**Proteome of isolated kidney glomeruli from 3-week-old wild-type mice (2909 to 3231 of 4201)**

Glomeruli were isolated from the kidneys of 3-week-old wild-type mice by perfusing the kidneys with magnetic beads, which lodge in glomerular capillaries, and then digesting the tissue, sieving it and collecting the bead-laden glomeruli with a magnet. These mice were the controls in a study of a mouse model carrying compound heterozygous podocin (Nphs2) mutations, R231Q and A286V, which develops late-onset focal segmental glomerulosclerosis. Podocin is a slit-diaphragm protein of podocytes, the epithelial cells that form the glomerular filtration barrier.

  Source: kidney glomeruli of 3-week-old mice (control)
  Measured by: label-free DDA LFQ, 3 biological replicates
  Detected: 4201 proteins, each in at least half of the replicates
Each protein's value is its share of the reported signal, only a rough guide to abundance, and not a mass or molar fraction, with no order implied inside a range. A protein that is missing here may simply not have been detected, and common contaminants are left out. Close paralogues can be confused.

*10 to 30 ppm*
  Abraxas2 (BRISC complex subunit Abraxas 2)
  Acot12 (Acetyl-coenzyme A thioesterase)
  Acot4 (Peroxisomal succinyl-coenzyme A thioesterase)
  Acp2 (Lysosomal acid phosphatase)
  Adam17 (Disintegrin and metalloproteinase domain-containing protein 17)
  Add2 (Beta-adducin)
  Adgrf5 (Adhesion G protein-coupled receptor F5)
  Afap1 (Actin filament-associated protein 1)
  Afg1l (AFG1-like ATPase)
  Agrn (Agrin)
  Aimp2 (Aminoacyl tRNA synthase complex-interacting multifunctional protein 2)
  Akap8 (A-kinase anchor protein 8)
  Anapc1 (Anaphase-promoting complex subunit 1)
  Ank2 (Ankyrin-2)
  Ankmy2 (Ankyrin repeat and MYND domain-containing protein 2)
  Ankrd17 (Ankyrin repeat domain-containing protein 17)
  Ano10 (Anoctamin-10)
  Aqp2 (Aquaporin-2)
  Arfgap3 (ADP-ribosylation factor GTPase-activating protein 3)
  Arg2 (Arginase-2, mitochondrial)
  Arhgap23 (Rho GTPase-activating protein 23)
  Arhgap31 (Rho GTPase-activating protein 31)
  Arhgef10l (Rho guanine nucleotide exchange factor 10-like protein)
  Arhgef15 (Rho guanine nucleotide exchange factor 15)
  Arih1 (E3 ubiquitin-protein ligase ARIH1)
  Arl8a (ADP-ribosylation factor-like protein 8A)
  Arpin (Arpin)
  Asap1 (Arf-GAP with SH3 domain, ANK repeat and PH domain-containing protein 1)
  Atg3 (Ubiquitin-like-conjugating enzyme ATG3)
  Atl2 (Atlastin-2)
  Atp6v0d2 (V-type proton ATPase subunit d 2)
  Atpaf2 (ATP synthase mitochondrial F1 complex assembly factor 2)
  Atxn2 (Ataxin-2)
  Bag2 (BAG family molecular chaperone regulator 2)
  Bcap29 (B-cell receptor-associated protein 29)
  Bcar1 (Breast cancer anti-estrogen resistance protein 1)
  Bcs1l (Mitochondrial chaperone BCS1)
  Bin1 (Myc box-dependent-interacting protein 1)
  Bola2 (BolA-like protein 2)
  Bpnt2 (Golgi-resident adenosine 3',5'-bisphosphate 3'-phosphatase)
  Brd4 (Bromodomain-containing protein 4)
  Bri3bp (BRI3-binding protein)
  Cab39l (Calcium-binding protein 39-like)
  Cadm4 (Cell adhesion molecule 4)
  Camk1 (Calcium/calmodulin-dependent protein kinase type 1)
  Cbr3 (Carbonyl reductase [NADPH] 3)
  Ccz1 (Vacuolar fusion protein CCZ1 homolog)
  Cdc16 (Cell division cycle protein 16 homolog)
  Cdc73 (Parafibromin)
  Cdhr2 (Cadherin-related family member 2)
  Cdk11b (Cyclin-dependent kinase 11B)
  Cemip2 (Cell surface hyaluronidase)
  Ces2c (Acylcarnitine hydrolase)
  Chmp6 (Charged multivesicular body protein 6)
  Clcc1 (Chloride channel CLIC-like protein 1)
  Cmc1 (COX assembly mitochondrial protein homolog)
  Cmc2 (COX assembly mitochondrial protein 2 homolog)
  Cnrip1 (CB1 cannabinoid receptor-interacting protein 1)
  Cog5 (Conserved oligomeric Golgi complex subunit 5)
  Coq6 (Ubiquinone biosynthesis monooxygenase COQ6, mitochondrial)
  Cox6a1 (Cytochrome c oxidase subunit 6A1, mitochondrial)
  Cpsf1 (Cleavage and polyadenylation specificity factor subunit 1)
  Cryzl1 (Quinone oxidoreductase-like protein 1)
  Csk (Tyrosine-protein kinase CSK)
  Ctps1 (CTP synthase 1)
  Ctsh (Pro-cathepsin H)
  Cttnbp2nl (CTTNBP2 N-terminal-like protein)
  Cux1 (Homeobox protein cut-like 1)
  Cyp2e1 (Cytochrome P450 2E1)
  Cyp2j11 (unspecific monooxygenase)
  Cyp4a10 (Cytochrome P450 4A10)
  Dctn3 (Dynactin subunit 3)
  Ddrgk1 (DDRGK domain-containing protein 1)
  Ddx18 (ATP-dependent RNA helicase DDX18)
  Dennd10 (DENN domain-containing protein 10)
  Dennd3 (DENN domain-containing protein 3)
  Dera (Deoxyribose-phosphate aldolase)
  Dip2b (Disco-interacting protein 2 homolog B)
  Dmd (Dystrophin)
  Dmxl1 (DmX-like protein 1)
  Dnajb4 (DnaJ homolog subfamily B member 4)
  Dnajc7 (DnaJ homolog subfamily C member 7)
  Dnm3 (Dynamin-3)
  Dpf2 (Zinc finger protein ubi-d4)
  Eef1e1 (Eukaryotic translation elongation factor 1 epsilon-1)
  Efr3a (Protein EFR3 homolog A)
  Eif2b3 (Translation initiation factor eIF2B subunit gamma)
  Ephb4/Ephb3/Ephb1 (Ephrin type-B receptor 4)
  Erlec1 (Endoplasmic reticulum lectin 1)
  Erlin1 (Erlin-1)
  Exoc1 (Exocyst complex component 1)
  Faah (Fatty-acid amide hydrolase 1)
  Fam107b (Protein FAM107B)
  Fam114a1 (Protein Noxp20)
  Fam136a (Protein FAM136A)
  Fam98a (Protein FAM98A)
  Farp2 (FERM, ARHGEF and pleckstrin domain-containing protein 2)
  Fbln1 (Fibulin-1)
  Fbxl20 (F-box/LRR-repeat protein 20)
  Fbxo6 (F-box only protein 6)
  Fnbp1 (Formin-binding protein 1)
  Frmd8 (FERM domain-containing protein 8)
  Fundc1 (FUN14 domain-containing protein 1)
  Galnt1 (Polypeptide N-acetylgalactosaminyltransferase 1)
  Galnt10 (Polypeptide N-acetylgalactosaminyltransferase 10)
  Gatd1 (Glutamine amidotransferase-like class 1 domain-containing protein 1)
  Gbp2 (Guanylate-binding protein 2)
  Gcsh (Glycine cleavage system H protein, mitochondrial)
  Gfer (FAD-linked sulfhydryl oxidase ALR)
  Ggct (Gamma-glutamylcyclotransferase)
  Gipc1 (PDZ domain-containing protein GIPC1)
  Glod5 (Glyoxalase domain-containing protein 5)
  Glrx5 (Glutaredoxin-related protein 5, mitochondrial)
  Gne (Bifunctional UDP-N-acetylglucosamine 2-epimerase/N-acetylmannosamine kinase)
  Gnpnat1 (Glucosamine 6-phosphate N-acetyltransferase)
  Gopc (Golgi-associated PDZ and coiled-coil motif-containing protein)
  Gorasp2 (Golgi reassembly-stacking protein 2)
  Gpaa1 (GPI-anchor transamidase component GPAA1)
  Gpam (Glycerol-3-phosphate acyltransferase 1, mitochondrial)
  Gsk3a (Glycogen synthase kinase-3 alpha)
  Guk1 (Guanylate kinase)
  Gusb (Beta-glucuronidase)
  Haao (3-hydroxyanthranilate 3,4-dioxygenase)
  Hccs (Holocytochrome c-type synthase)
  Hdac2 (Histone deacetylase 2)
  Hdac6 (Protein deacetylase HDAC6)
  Hdhd5 (Haloacid dehalogenase-like hydrolase domain-containing 5)
  Hectd4 (HECT domain E3 ubiquitin protein ligase 4)
  Hexim1 (Protein HEXIM1)
  Hmga2 (High mobility group protein HMGI-C)
  Hpd (4-hydroxyphenylpyruvate dioxygenase)
  Hsdl1 (Inactive hydroxysteroid dehydrogenase-like protein 1)
  Icam1 (Intercellular adhesion molecule 1)
  Ifi47 (GTP-binding protein)
  Impdh1 (Inosine-5'-monophosphate dehydrogenase 1)
  Inf2 (Inverted formin-2)
  Inpp4a (Inositol polyphosphate-4-phosphatase type I A)
  Inppl1 (Phosphatidylinositol 3,4,5-trisphosphate 5-phosphatase 2)
  Iqsec1 (IQ motif and SEC7 domain-containing protein 1)
  Itsn1 (Intersectin-1)
  Klc2 (Kinesin light chain 2)
  Kmo (Kynurenine 3-monooxygenase)
  Krt19 (Keratin, type I cytoskeletal 19)
  Kyat1 (Kynurenine--oxoglutarate transaminase 1)
  L3hypdh (Trans-L-3-hydroxyproline dehydratase)
  Larp7 (La-related protein 7)
  Ldhd (Probable D-lactate dehydrogenase, mitochondrial)
  Ldlrap1 (Low density lipoprotein receptor adapter protein 1)
  Lgals3 (Galectin-3)
  Lig3 (DNA ligase 3)
  Lmf1 (Lipase maturation factor 1)
  Lox (Protein-lysine 6-oxidase)
  Lpl (Lipoprotein lipase)
  Lyrm4 (LYR motif-containing protein 4)
  Map2k3 (Dual specificity mitogen-activated protein kinase kinase 3)
  Mapre3 (Microtubule-associated protein RP/EB family member 3)
  Mcm5 (DNA replication licensing factor MCM5)
  Mfn2 (Mitofusin-2)
  Mfsd10 (Major facilitator superfamily domain-containing protein 10)
  Mgat1 (Alpha-1,3-mannosyl-glycoprotein 2-beta-N-acetylglucosaminyltransferase)
  Mia2 (Melanoma inhibitory activity protein 2)
  Mien1 (Migration and invasion enhancer 1)
  Mlycd (Malonyl-CoA decarboxylase, mitochondrial)
  Mms19 (MMS19 nucleotide excision repair protein homolog)
  Mocs1 (Molybdenum cofactor biosynthesis protein 1)
  Mov10 (Putative helicase MOV-10)
  Mrpl24 (Large ribosomal subunit protein uL24m)
  Mrpl28 (Large ribosomal subunit protein bL28m)
  Mrpl44 (Large ribosomal subunit protein mL44)
  Mrps10 (Small ribosomal subunit protein uS10m)
  Mrps16 (Small ribosomal subunit protein bS16m)
  Mrps17 (Small ribosomal subunit protein uS17m)
  Mrps18b (Small ribosomal subunit protein mS40)
  Mrps28 (Small ribosomal subunit protein bS1m)
  Msrb3 (Methionine-R-sulfoxide reductase B3, mitochondrial)
  Mthfd1l (Monofunctional C1-tetrahydrofolate synthase, mitochondrial)
  Mtpn (Myotrophin)
  Mtss1 (Protein MTSS 1)
  Mycbp (c-Myc-binding protein)
  Mydgf (Myeloid-derived growth factor)
  Naa25 (N-alpha-acetyltransferase 25, NatB auxiliary subunit)
  Nab2 (NGFI-A-binding protein 2)
  Naglu (Alpha-N-acetylglucosaminidase)
  Nars2 (Asparaginyl-tRNA synthetase)
  Ncoa5 (Nuclear receptor coactivator 5)
  Ndufa7 (NADH dehydrogenase [ubiquinone] 1 alpha subcomplex subunit 7)
  Ndufb1 (NADH dehydrogenase [ubiquinone] 1 beta subcomplex subunit 1)
  Necap2 (Adaptin ear-binding coat-associated protein 2)
  Nek9 (Serine/threonine-protein kinase Nek9)
  Nif3l1 (NIF3-like protein 1)
  Nmi (N-myc-interactor)
  Nop2 (28S rRNA (cytosine-C(5))-methyltransferase)
  Nos3 (Nitric oxide synthase 3)
  Nt5c (5'(3')-deoxyribonucleotidase, cytosolic type)
  Nudt3 (Diphosphoinositol polyphosphate phosphohydrolase 1)
  Nup54 (Nuclear pore complex protein Nup54)
  Osgep (tRNA N6-adenosine threonylcarbamoyltransferase)
  Oxnad1 (Oxidoreductase NAD-binding domain-containing protein 1)
  Oxsm (3-oxoacyl-[acyl-carrier-protein] synthase, mitochondrial)
  P10404 (MLV-related proviral Env polyprotein)
  P4ha2 (Prolyl 4-hydroxylase subunit alpha-2)
  Pabpc4 (Polyadenylate-binding protein)
  Pals2 (Protein PALS2)
  Parl (Presenilin-associated rhomboid-like protein, mitochondrial)
  Parp4 (Protein mono-ADP-ribosyltransferase PARP4)
  Pcmt1 (Protein-L-isoaspartate(D-aspartate) O-methyltransferase)
  Pcyt2 (Ethanolamine-phosphate cytidylyltransferase)
  Pde12 (2',5'-phosphodiesterase 12)
  Pdpr (Pyruvate dehydrogenase phosphatase regulatory subunit, mitochondrial)
  Pelo (Protein pelota homolog)
  Pex11b (Peroxisomal membrane protein 11B)
  Pex19 (Peroxisomal biogenesis factor 19)
  Pfdn2 (Prefoldin subunit 2)
  Pik3c3 (Phosphatidylinositol 3-kinase catalytic subunit type 3)
  Pin4 (Peptidyl-prolyl cis-trans isomerase NIMA-interacting 4)
  Pitpnc1 (Cytoplasmic phosphatidylinositol transfer protein 1)
  Pkd2 (Polycystin-2)
  Pklr (Pyruvate kinase PKLR)
  Pkp2 (Plakophilin-2)
  Plat (Tissue-type plasminogen activator)
  Plvap (Plasmalemma vesicle-associated protein)
  Plxnb1 (Plexin-B1)
  Poldip2 (Polymerase delta-interacting protein 2)
  Pon3 (Serum paraoxonase/lactonase 3)
  Ppp4c (Serine/threonine-protein phosphatase 4 catalytic subunit)
  Ppt1 (Palmitoyl-protein thioesterase 1)
  Praf2 (PRA1 family protein 2)
  Prkaca (cAMP-dependent protein kinase catalytic subunit alpha)
  Prkce (Protein kinase C epsilon type)
  Prpf38a (Pre-mRNA-splicing factor 38A)
  Prps1 (Ribose-phosphate pyrophosphokinase 1)
  Prrc2a (Protein PRRC2A)
  Pyroxd2 (Pyridine nucleotide-disulfide oxidoreductase domain-containing protein 2)
  Q8VE95 (UPF0598 protein C8orf82 homolog)
  Rabl6 (Rab-like protein 6)
  Rasal2 (RAS protein activator like 2)
  Rbm12 (RNA-binding protein 12)
  Rbm26 (RNA-binding protein 26)
  Relch (RAB11-binding protein RELCH)
  Rexo2 (Oligoribonuclease, mitochondrial)
  Rfk (Riboflavin kinase)
  Ripk1 (Receptor-interacting serine/threonine-protein kinase 1)
  Rmnd1 (Required for meiotic nuclear division protein 1 homolog)
  Rnmt (mRNA cap guanine-N(7) methyltransferase)
  Rufy3 (Protein RUFY3)
  S100a16 (Protein S100-A16)
  Sars2 (Serine--tRNA ligase, mitochondrial)
  Sccpdh (Saccharopine dehydrogenase-like oxidoreductase)
  Scrn3 (Secernin-3)
  Sdf2l1 (Stromal cell-derived factor 2-like protein 1)
  Sdf4 (45 kDa calcium-binding protein)
  Sec24d (SEC24 homolog D, COPII coat complex component)
  Selenof (Selenoprotein F)
  Selenoh (Selenoprotein H)
  Serpina1b (Alpha-1-antitrypsin 1-2)
  Sin3a (Paired amphipathic helix protein Sin3a)
  Sirpa (Tyrosine-protein phosphatase non-receptor type substrate 1)
  Slc1a5 (Neutral amino acid transporter B(0))
  Slc22a5 (Organic cation/carnitine transporter 2)
  Slc30a9 (Proton-coupled zinc antiporter SLC30A9, mitochondrial)
  Slc43a3 (Equilibrative nucleobase transporter 1)
  Smarca2 (SWI/SNF-related matrix-associated actin-dependent regulator of chromatin subfamily A member 2)
  Smarcb1 (SWI/SNF-related matrix-associated actin-dependent regulator of chromatin subfamily B member 1)
  Smpdl3a (Cyclic GMP-AMP phosphodiesterase SMPDL3A)
  Snf8 (Vacuolar-sorting protein SNF8)
  Specc1l (Cytospin-A)
  Spg7 (Mitochondrial inner membrane m-AAA protease component paraplegin)
  Sqstm1 (Sequestosome-1)
  Srpk1 (SRSF protein kinase 1)
  Srsf9 (Serine/arginine-rich splicing factor 9)
  St3gal6 (Type 2 lactosamine alpha-2,3-sialyltransferase)
  Stat6 (Signal transducer and transcription activator 6)
  Stim1 (Stromal interaction molecule 1)
  Ston1 (Stonin-1)
  Surf1 (Surfeit locus protein 1)
  Syap1 (Synapse-associated protein 1)
  Taok3 (Serine/threonine-protein kinase TAO3)
  Tapt1 (Transmembrane anterior posterior transformation protein 1)
  Tax1bp3 (Tax1-binding protein 3)
  Tbc1d15 (TBC1 domain family member 15)
  Tek (Angiopoietin-1 receptor)
  Thoc1 (THO complex subunit 1)
  Thyn1 (Thymocyte nuclear protein 1)
  Tial1 (Nucleolysin TIAR)
  Tm9sf1 (Transmembrane 9 superfamily member 1)
  Tmed5 (Transmembrane emp24 domain-containing protein 5)
  Tmem88 (Transmembrane protein 88)
  Tmlhe (Trimethyllysine dioxygenase, mitochondrial)
  Tomm20 (Mitochondrial import receptor subunit TOM20 homolog)
  Tomm22 (Mitochondrial import receptor subunit TOM22 homolog)
  Tp53bp2 (Apoptosis-stimulating of p53 protein 2)
  Tra2a (Transformer-2 protein homolog alpha)
  Trappc5 (Trafficking protein particle complex subunit 5)
  Trir (Telomerase RNA component interacting RNase)
  Trmu (Mitochondrial tRNA-specific 2-thiouridylase 1)
  Trpv4 (Transient receptor potential cation channel subfamily V member 4)
  Ttr (Transthyretin)
  Txndc12 (Thioredoxin domain-containing protein 12)
  Uba5 (Ubiquitin-like modifier-activating enzyme 5)
  Uba7 (Ubiquitin-like modifier-activating enzyme 7)
  Ube4a (Ubiquitin conjugation factor E4 A)
  Ubr1 (E3 ubiquitin-protein ligase UBR1)
  Ubr2 (E3 ubiquitin-protein ligase UBR2)
  Ubxn4 (UBX domain-containing protein 4)
  Uckl1 (Uridine-cytidine kinase-like 1)
  Ufd1 (Ubiquitin recognition factor in ER-associated degradation protein 1)
  Ugdh (UDP-glucose 6-dehydrogenase)
  Ugt1a6 (UDP-glucuronosyltransferase 1A6)
  Ugt2b34 (UDP-glucuronosyltransferase)
  Uqcc2 (Ubiquinol-cytochrome c reductase complex assembly factor 2)
  Vezf1 (Vascular endothelial zinc finger 1)
  Vmp1 (Vacuole membrane protein 1)
  Vps11 (Vacuolar protein sorting-associated protein 11 homolog)
  Vps13a (Intermembrane lipid transfer protein VPS13A)
  Vps53 (Vacuolar protein sorting-associated protein 53 homolog)
  Vrk1 (Serine/threonine-protein kinase VRK1)
  Vti1b (Vesicle transport through interaction with t-SNAREs homolog 1B)
  Washc2 (WASH complex subunit 2)
  Wbp11 (WW domain-binding protein 11)
  Wdr13 (WD repeat-containing protein 13)
  Wdr82 (WD repeat-containing protein 82)
  Zc3hav1 (Zinc finger CCCH-type antiviral protein 1)
  Znfx1 (NFX1-type zinc finger-containing protein 1)